SAUSA300_0136 Cell wall surface anchor family protein, Staphylococcus aureus [A0A0H2XG47]

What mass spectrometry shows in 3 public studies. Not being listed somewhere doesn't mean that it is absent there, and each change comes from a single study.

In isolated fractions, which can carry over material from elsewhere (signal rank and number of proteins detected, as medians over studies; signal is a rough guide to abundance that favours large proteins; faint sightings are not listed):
- cultured cells, culture medium [#230 of 1400 (1 study)]

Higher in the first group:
- 500 µM 2,2-dipyridyl (6 h) vs untreated, in Staphylococcus aureus USA300 LAC wild-type cells grown in TSB: 1.6x (n=3)

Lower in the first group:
- growth on bovine serum vs growth on BHI, in Staphylococcus aureus JE2 (MRSA) cultures grown on agar: 15x (n=5)
- growth in milk vs growth on BHI, in Staphylococcus aureus JE2 (MRSA) cultures grown on agar: 35x (n=5)
- growth in milk vs growth on bovine serum, in Staphylococcus aureus JE2 (MRSA) cultures grown on agar: 2.3x (n=5)